# Drosophila melanogaster Dmel\CG5787 (LD23647p)

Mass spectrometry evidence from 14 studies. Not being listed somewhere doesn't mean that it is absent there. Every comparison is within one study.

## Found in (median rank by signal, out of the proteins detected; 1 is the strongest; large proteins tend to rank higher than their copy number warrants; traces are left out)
- testis [#890 of 5700 (1 study)]
- head [#1100 of 5300 (3 studies, 600 to 1200)]
- S2 cells (Drosophila melanogaster with Cricket paralysis virus) [#570 of 1400 (1 study)]
- S2 cells [#630 of 1400 (1 study)]
- prepupa [#1600 of 6900 (1 study)]
- larva [#2200 of 5100 (2 studies, 1800 to 2500)]
- midgut [#1700 of 2400 (1 study)]

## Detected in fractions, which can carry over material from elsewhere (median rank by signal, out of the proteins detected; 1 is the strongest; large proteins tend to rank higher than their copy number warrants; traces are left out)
- L2-4 cells, chromatin [#220 of 3400 (1 study)]
- Kc167 cells, nucleus [#260 of 3600 (1 study)]
- L2-4 cells, final pellet [#820 of 3300 (1 study)]
- L2-4 cells, soluble nuclear extract [#900 of 3800 (1 study)]

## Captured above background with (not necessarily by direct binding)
- Hrp48-GFP pull-down vs GFP alone [anti-GFP pull-downs from ovaries of transgenic Drosophila melanogaster flies]: quantified only in Hrp48 (n=3)
- Vasa-GFP pull-down vs GFP alone [anti-GFP pull-downs from ovaries of transgenic Drosophila melanogaster flies]: quantified only in Vasa (n=3)
- H2A.Z-FlagHA pull-down vs control pull-down [anti-FLAG pull-downs from Drosophila melanogaster ovaries]: quantified only in H2A.Z bait (n=3)
- SmD3::HA pull-down vs no-tag control [anti-HA pull-downs from wing imaginal discs of third-instar Drosophila melanogaster larvae]: 6.5x (n=4)

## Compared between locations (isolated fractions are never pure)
- jump muscle vs flight muscle [Drosophila melanogaster]: 1.4x higher (n=2)